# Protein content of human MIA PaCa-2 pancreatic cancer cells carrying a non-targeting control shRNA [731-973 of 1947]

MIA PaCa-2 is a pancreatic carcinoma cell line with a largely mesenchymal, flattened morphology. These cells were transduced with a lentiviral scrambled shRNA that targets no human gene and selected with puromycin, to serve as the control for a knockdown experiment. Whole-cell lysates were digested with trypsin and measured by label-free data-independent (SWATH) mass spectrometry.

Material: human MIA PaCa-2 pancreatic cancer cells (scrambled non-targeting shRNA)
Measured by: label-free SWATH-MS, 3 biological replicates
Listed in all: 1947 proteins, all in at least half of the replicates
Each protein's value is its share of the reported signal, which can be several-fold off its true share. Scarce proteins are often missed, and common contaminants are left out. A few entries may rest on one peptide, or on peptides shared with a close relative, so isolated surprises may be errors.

JPT2 Jupiter microtubule associated homolog 2; 150 ppm
CMPK1 UMP-CMP kinase; 150 ppm
CD2BP2 CD2 antigen cytoplasmic tail-binding protein 2; 150 ppm
DDB1 DNA damage-binding protein 1; 150 ppm
UQCRH Cytochrome b-c1 complex subunit 6, mitochondrial; 150 ppm
EIF5 Eukaryotic translation initiation factor 5; 150 ppm
ATP5PB ATP synthase peripheral stalk subunit b, mitochondrial; 150 ppm
ZNF207 BUB3-interacting and GLEBS motif-containing protein ZNF207; 150 ppm
GLOD4 Glyoxalase domain-containing protein 4; 150 ppm
SNRNP70 U1 small nuclear ribonucleoprotein 70 kDa; 140 ppm
BUB3 Mitotic checkpoint protein BUB3; 140 ppm
PCK2 Phosphoenolpyruvate carboxykinase [GTP], mitochondrial; 140 ppm
RBMXL1 RNA binding motif protein, X-linked-like-1; 140 ppm
AHSA1 Activator of 90 kDa heat shock protein ATPase homolog 1; 140 ppm
DLST Dihydrolipoyllysine-residue succinyltransferase component of 2-oxoglutarate dehydrogenase complex, mitochondrial; 140 ppm
EIF2S2 Eukaryotic translation initiation factor 2 subunit 2; 140 ppm
YBX3 Y-box-binding protein 3; 140 ppm
IPO5 Importin-5; 140 ppm
IDH2 Isocitrate dehydrogenase [NADP], mitochondrial; 140 ppm
ALDH9A1 4-trimethylaminobutyraldehyde dehydrogenase; 140 ppm
ETFB Electron transfer flavoprotein subunit beta; 140 ppm
CSDE1 Cold shock domain-containing protein E1; 140 ppm
BAG2 BAG family molecular chaperone regulator 2; 140 ppm
DLD Dihydrolipoyl dehydrogenase, mitochondrial; 140 ppm
STT3A Dolichyl-diphosphooligosaccharide--protein glycosyltransferase subunit STT3A; 140 ppm
DPY30 Protein dpy-30 homolog; 140 ppm
EIF1AX Eukaryotic translation initiation factor 1A, X-chromosomal; 140 ppm
NDUFA4 Cytochrome c oxidase subunit NDUFA4; 140 ppm
NLN Neurolysin, mitochondrial; 140 ppm
NDUFS3 NADH dehydrogenase [ubiquinone] iron-sulfur protein 3, mitochondrial; 140 ppm
MACF1 Microtubule-actin cross-linking factor 1, isoforms 1/2/3/4/5; 140 ppm
SERPINB9 Serpin B9; 140 ppm
PGAM4 Probable phosphoglycerate mutase 4; 140 ppm
MYBBP1A Myb-binding protein 1A; 130 ppm
NAMPT Nicotinamide phosphoribosyltransferase; 130 ppm
SLIRP SRA stem-loop-interacting RNA-binding protein, mitochondrial; 130 ppm
LARP1 La-related protein 1; 130 ppm
PSMD3 26S proteasome non-ATPase regulatory subunit 3; 130 ppm
PSMD14 26S proteasome non-ATPase regulatory subunit 14; 130 ppm
SF3A1 Splicing factor 3A subunit 1; 130 ppm
M6PR Cation-dependent mannose-6-phosphate receptor; 130 ppm
MYO1C Unconventional myosin-Ic; 130 ppm
PSMD12 26S proteasome non-ATPase regulatory subunit 12; 130 ppm
ARPC5 Actin-related protein 2/3 complex subunit 5; 130 ppm
ENSA Alpha-endosulfine; 130 ppm
LRRC47 Leucine-rich repeat-containing protein 47; 130 ppm
GSR Glutathione reductase, mitochondrial; 130 ppm
ALDH1A3 Retinaldehyde dehydrogenase 3; 130 ppm
SNRPA U1 small nuclear ribonucleoprotein A; 130 ppm
SPR Sepiapterin reductase; 130 ppm
CHCHD2 Coiled-coil-helix-coiled-coil-helix domain-containing protein 2; 130 ppm
DDX39A ATP-dependent RNA helicase DDX39A; 130 ppm
PCBP3 Poly(rC)-binding protein 3; 130 ppm
CYB5B Cytochrome b5 type B; 130 ppm
TIMM13 Mitochondrial import inner membrane translocase subunit Tim13; 130 ppm
TCEA1 Transcription elongation factor A protein 1; 130 ppm
GET3 ATPase GET3; 130 ppm
BZW1 eIF5-mimic protein 2; 130 ppm
GLUD2 Glutamate dehydrogenase 2, mitochondrial; 130 ppm
TRIM25 E3 ubiquitin/ISG15 ligase TRIM25; 120 ppm
EIF3D Eukaryotic translation initiation factor 3 subunit D; 120 ppm
PSMD8 26S proteasome non-ATPase regulatory subunit 8; 120 ppm
PAFAH1B3 Platelet-activating factor acetylhydrolase IB subunit alpha1; 120 ppm
FARSB Phenylalanine--tRNA ligase beta subunit; 120 ppm
LRRFIP1 Leucine-rich repeat flightless-interacting protein 1; 120 ppm
PPP2CA Serine/threonine-protein phosphatase 2A catalytic subunit alpha isoform; 120 ppm
TPM2 Tropomyosin beta chain; 120 ppm
TBCD Tubulin-specific chaperone D; 120 ppm
NCEH1 Neutral cholesterol ester hydrolase 1; 120 ppm
SRPRB Signal recognition particle receptor subunit beta; 120 ppm
SRXN1 Sulfiredoxin-1; 120 ppm
RSU1 Ras suppressor protein 1; 120 ppm
ARPC2 Actin-related protein 2/3 complex subunit 2; 120 ppm
ARHGEF37 Rho guanine nucleotide exchange factor 37; 120 ppm
NACA Nascent polypeptide-associated complex subunit alpha, muscle-specific form; 120 ppm
RAP2B Ras-related protein Rap-2b; 120 ppm
NUMA1 Nuclear mitotic apparatus protein 1; 120 ppm
FH Fumarate hydratase, mitochondrial; 120 ppm
PABPN1 Polyadenylate-binding protein 2; 120 ppm
NUCB1 Nucleobindin-1; 120 ppm
POR NADPH--cytochrome P450 reductase; 120 ppm
PSME3 Proteasome activator complex subunit 3; 120 ppm
RBM39 RNA-binding protein 39; 120 ppm
DDX6 Probable ATP-dependent RNA helicase DDX6; 120 ppm
IPO4 Importin-4; 120 ppm
PSMD9 26S proteasome non-ATPase regulatory subunit 9; 110 ppm
CDC37 Hsp90 co-chaperone Cdc37; 110 ppm
CLUH Clustered mitochondria protein homolog; 110 ppm
NUCB2 Nucleobindin-2; 110 ppm
EDF1 Endothelial differentiation-related factor 1; 110 ppm
NEDD8 Ubiquitin-like protein NEDD8; 110 ppm
PPA2 Inorganic pyrophosphatase 2, mitochondrial; 110 ppm
NPLOC4 Nuclear protein localization protein 4 homolog; 110 ppm
HDLBP Vigilin; 110 ppm
TCERG1 Transcription elongation regulator 1; 110 ppm
MSH2 DNA mismatch repair protein Msh2; 110 ppm
TRA2B Transformer-2 protein homolog beta; 110 ppm
PTRHD1 Putative peptidyl-tRNA hydrolase PTRHD1; 110 ppm
MTDH Protein LYRIC; 110 ppm
ERP44 Endoplasmic reticulum resident protein 44; 110 ppm
HACD3 Very-long-chain (3R)-3-hydroxyacyl-CoA dehydratase 3; 110 ppm
TRIP12 E3 ubiquitin-protein ligase TRIP12; 110 ppm
RBM4 RNA-binding protein 4; 110 ppm
QARS1 Glutamine--tRNA ligase; 110 ppm
DIAPH1 Protein diaphanous homolog 1; 110 ppm
PSMA2 Proteasome subunit alpha type-2; 110 ppm
SEPTIN9 Septin-9; 110 ppm
TSN Translin; 110 ppm
CALD1 Caldesmon; 110 ppm
SEC61B Protein transport protein Sec61 subunit beta; 110 ppm
MAGOHB Protein mago nashi homolog 2; 110 ppm
GNB4 Guanine nucleotide-binding protein subunit beta-4; 110 ppm
PCYT1A Choline-phosphate cytidylyltransferase A; 110 ppm
TIMM44 Mitochondrial import inner membrane translocase subunit TIM44; 110 ppm
CYB5R3 NADH-cytochrome b5 reductase 3; 110 ppm
PRKAR1A cAMP-dependent protein kinase type I-alpha regulatory subunit; 110 ppm
TUBB2B Tubulin beta-2B chain; 110 ppm
STAT1 Signal transducer and activator of transcription 1-alpha/beta; 110 ppm
LSS Lanosterol synthase; 100 ppm
WNK1 Serine/threonine-protein kinase WNK1; 100 ppm
CD151 CD151 antigen; 100 ppm
PSIP1 PC4 and SFRS1-interacting protein; 100 ppm
BAG6 Large proline-rich protein BAG6; 100 ppm
SRSF12 Serine/arginine-rich splicing factor 12; 100 ppm
NIT2 Omega-amidase NIT2; 100 ppm
HADH Hydroxyacyl-coenzyme A dehydrogenase, mitochondrial; 100 ppm
PEA15 Astrocytic phosphoprotein PEA-15; 100 ppm
ERLIN1 Erlin-1; 100 ppm
ACTN1 Alpha-actinin-1; 100 ppm
PFN2 Profilin-2; 100 ppm
ACADM Medium-chain specific acyl-CoA dehydrogenase, mitochondrial; 100 ppm
PSMD5 26S proteasome non-ATPase regulatory subunit 5; 100 ppm
SMC4 Structural maintenance of chromosomes protein 4; 100 ppm
ATP2A2 Sarcoplasmic/endoplasmic reticulum calcium ATPase 2; 100 ppm
DCTPP1 dCTP pyrophosphatase 1; 100 ppm
DDT D-dopachrome decarboxylase; 100 ppm
TTLL12 Tubulin--tyrosine ligase-like protein 12; 100 ppm
DCTN2 Dynactin subunit 2; 100 ppm
RTCB RNA-splicing ligase RtcB homolog; 100 ppm
MTCH2 Mitochondrial carrier homolog 2; 100 ppm
DDX1 ATP-dependent RNA helicase DDX1; 100 ppm
DLAT Dihydrolipoyllysine-residue acetyltransferase component of pyruvate dehydrogenase complex, mitochondrial; 100 ppm
NHERF1 Na(+)/H(+) exchange regulatory cofactor NHE-RF1; 100 ppm
PTPA Serine/threonine-protein phosphatase 2A activator; 100 ppm
RRP12 RRP12-like protein; 100 ppm
SORD Sorbitol dehydrogenase; 100 ppm
XRN2 5'-3' exoribonuclease 2; 100 ppm
MSH6 DNA mismatch repair protein Msh6; 100 ppm
SSR4 Translocon-associated protein subunit delta; 99 ppm
IGF2R Cation-independent mannose-6-phosphate receptor; 99 ppm
DAD1 Dolichyl-diphosphooligosaccharide--protein glycosyltransferase subunit DAD1; 99 ppm
PABPC3 Polyadenylate-binding protein 3; 99 ppm
ALDH18A1 Delta-1-pyrroline-5-carboxylate synthase; 99 ppm
SEPTIN7 Septin-7; 99 ppm
VPS26A Vacuolar protein sorting-associated protein 26A; 98 ppm
PBK Lymphokine-activated killer T-cell-originated protein kinase; 98 ppm
PDHX Pyruvate dehydrogenase protein X component, mitochondrial; 98 ppm
GFM1 Elongation factor G, mitochondrial; 98 ppm
DRAP1 Dr1-associated corepressor; 98 ppm
EIF1AY Eukaryotic translation initiation factor 1A, Y-chromosomal; 97 ppm
DNAJC9 DnaJ homolog subfamily C member 9; 97 ppm
PUF60 Poly(U)-binding-splicing factor PUF60; 96 ppm
ADK Adenosine kinase; 96 ppm
UBLCP1 Ubiquitin-like domain-containing CTD phosphatase 1; 96 ppm
RPE Ribulose-phosphate 3-epimerase; 96 ppm
CBR3 Carbonyl reductase [NADPH] 3; 95 ppm
SCP2 Sterol carrier protein 2; 95 ppm
CAPNS2 Calpain small subunit 2; 95 ppm
CLINT1 Clathrin interactor 1; 95 ppm
GSPT2 Eukaryotic peptide chain release factor GTP-binding subunit ERF3B; 93 ppm
SURF4 Surfeit locus protein 4; 93 ppm
ASNS Asparagine synthetase [glutamine-hydrolyzing]; 93 ppm
TIMM8A Mitochondrial import inner membrane translocase subunit Tim8 A; 93 ppm
EFHD2 EF-hand domain-containing protein D2; 93 ppm
LONP1 Lon protease homolog, mitochondrial; 92 ppm
SSR1 Translocon-associated protein subunit alpha; 92 ppm
ACIN1 Apoptotic chromatin condensation inducer in the nucleus; 91 ppm
NUP93 Nuclear pore complex protein Nup93; 91 ppm
BZW2 eIF5-mimic protein 1; 91 ppm
HCCS Holocytochrome c-type synthase; 91 ppm
PDCD6 Programmed cell death protein 6; 91 ppm
PRRC2C Protein PRRC2C; 91 ppm
ETFA Electron transfer flavoprotein subunit alpha, mitochondrial; 91 ppm
ARPC5L Actin-related protein 2/3 complex subunit 5-like protein; 90 ppm
UBE2M NEDD8-conjugating enzyme Ubc12; 90 ppm
EIF3G Eukaryotic translation initiation factor 3 subunit G; 89 ppm
TP53 Cellular tumor antigen p53; 89 ppm
IGF2BP3 Insulin-like growth factor 2 mRNA-binding protein 3; 89 ppm
SH3KBP1 SH3 domain-containing kinase-binding protein 1; 89 ppm
VPS29 Vacuolar protein sorting-associated protein 29; 89 ppm
DNAJC7 DnaJ homolog subfamily C member 7; 88 ppm
ARF6 ADP-ribosylation factor 6; 88 ppm
VAPA Vesicle-associated membrane protein-associated protein A; 88 ppm
ADSS2 Adenylosuccinate synthetase isozyme 2; 88 ppm
UMPS Uridine 5'-monophosphate synthase; 87 ppm
MARCKSL1 MARCKS-related protein; 87 ppm
EIF3J Eukaryotic translation initiation factor 3 subunit J; 87 ppm
PFAS Phosphoribosylformylglycinamidine synthase; 87 ppm
HLA-C HLA class I histocompatibility antigen, C alpha chain; 86 ppm
ACTR1A Alpha-centractin; 86 ppm
PCYT1B Choline-phosphate cytidylyltransferase B; 86 ppm
UBE2K Ubiquitin-conjugating enzyme E2 K; 86 ppm
PAFAH1B1 Platelet-activating factor acetylhydrolase IB subunit beta; 85 ppm
CTPS1 CTP synthase 1; 85 ppm
TMSB4X Thymosin beta-4; 84 ppm
SAR1A Small COPII coat GTPase SAR1A; 84 ppm
MANF Mesencephalic astrocyte-derived neurotrophic factor; 84 ppm
PRPS2 Ribose-phosphate pyrophosphokinase 2; 84 ppm
DST Dystonin; 83 ppm
UCHL5 Ubiquitin carboxyl-terminal hydrolase isozyme L5; 83 ppm
CSTF2 Cleavage stimulation factor subunit 2; 83 ppm
PSMF1 Proteasome inhibitor PI31 subunit; 83 ppm
DNAJB6 DnaJ homolog subfamily B member 6; 83 ppm
NDUFS8 NADH dehydrogenase [ubiquinone] iron-sulfur protein 8, mitochondrial; 83 ppm
AKR7A2 Aflatoxin B1 aldehyde reductase member 2; 82 ppm
GSPT1 Eukaryotic peptide chain release factor GTP-binding subunit ERF3A; 82 ppm
NDUFV2 NADH dehydrogenase [ubiquinone] flavoprotein 2, mitochondrial; 82 ppm
GMFB Glia maturation factor beta; 81 ppm
ACAA2 3-ketoacyl-CoA thiolase, mitochondrial; 81 ppm
ACP1 Low molecular weight phosphotyrosine protein phosphatase; 81 ppm
BAG3 BAG family molecular chaperone regulator 3; 81 ppm
NDUFB11 NADH dehydrogenase [ubiquinone] 1 beta subcomplex subunit 11, mitochondrial; 80 ppm
ERC1 ELKS/Rab6-interacting/CAST family member 1; 80 ppm
EIF3M Eukaryotic translation initiation factor 3 subunit M; 80 ppm
ATP5MG ATP synthase F(0) complex subunit g, mitochondrial; 80 ppm
GTF2I General transcription factor II-I; 80 ppm
SUGT1 Protein SGT1 homolog; 79 ppm
HMGN1 Non-histone chromosomal protein HMG-14; 79 ppm
EIF3K Eukaryotic translation initiation factor 3 subunit K; 79 ppm
LUC7L3 Luc7-like protein 3; 79 ppm
HMMR Hyaluronan mediated motility receptor; 79 ppm
NIBAN2 Protein Niban 2; 78 ppm
ADRM1 Proteasomal ubiquitin receptor ADRM1; 78 ppm
MARS1 Methionine--tRNA ligase, cytoplasmic; 78 ppm
RAD50 DNA repair protein RAD50; 78 ppm
ARHGAP1 Rho GTPase-activating protein 1; 78 ppm
PSMB3 Proteasome subunit beta type-3; 77 ppm
SNRPE Small nuclear ribonucleoprotein E; 77 ppm
LAP3 Cytosol aminopeptidase; 77 ppm
PCNP PEST proteolytic signal-containing nuclear protein; 77 ppm
DHFR Dihydrofolate reductase; 77 ppm
MTREX Exosome RNA helicase MTR4; 76 ppm
RHOQ Rho-related GTP-binding protein RhoQ; 76 ppm